Rattus norvegicus Hematopoietic cell specific Lyn substrate 1 (Hcls1) [F7F5Q9]

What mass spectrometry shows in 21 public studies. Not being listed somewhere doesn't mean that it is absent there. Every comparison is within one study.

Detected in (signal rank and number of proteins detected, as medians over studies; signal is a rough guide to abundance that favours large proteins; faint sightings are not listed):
- NR8383 cells; rank 290 of 6000 (1 study)
- thymus; rank 340 of 3800 (1 study)
- lung; rank 1800 of 7600 (2 studies, 1600 to 1900)
- skeletal muscle; rank 2000 of 3400 (1 study)
- neurointermediate lobe of pituitary; rank 3200 of 7400 (2 studies, 2900 to 3400)
- liver; rank 2500 of 4100 (4 studies, 1900 to 2800)
- submandibular gland; rank 2700 of 4700 (1 study)
- glomerulus; rank 3300 of 6200 (1 study)
- heart; rank 3600 of 6500 (2 studies, 3200 to 4000)
- cardiomyocytes; rank 3100 of 4700 (2 studies, 2600 to 3700)
- kidney; rank 3900 of 7300 (3 studies, 3400 to 5100)
- frontal cortex; rank 4600 of 6700 (1 study)
- hippocampus; rank 5400 of 8500 (2 studies, 5100 to 5700)

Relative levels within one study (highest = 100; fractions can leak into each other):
- skeletal muscle 100, lung 88, kidney 35

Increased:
- hippocampus of young (1.5-month-old) male rats; NHE6 knockout vs wild type: 1.5x (n=7)
- hippocampus of 8.5-month-old male rats; NHE6 knockout vs wild type: 1.9x (n=7)

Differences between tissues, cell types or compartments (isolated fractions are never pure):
- femoral bone tissue of rats; defect callus with scaffold vs contralateral bone, diabetic rats, 21 days: 1.4x higher (n=4)
- Rattus norvegicus; lung vs kidney: 2.3x higher (n=4)
- Rattus norvegicus; leg muscle vs kidney: 2.3x higher (n=4)

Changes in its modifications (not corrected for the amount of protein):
- S62 phosphorylation (Q68FX4): kidney of Wistar rats; cyclosporine A (3 days) vs saline vehicle: 1.5x higher (n=4)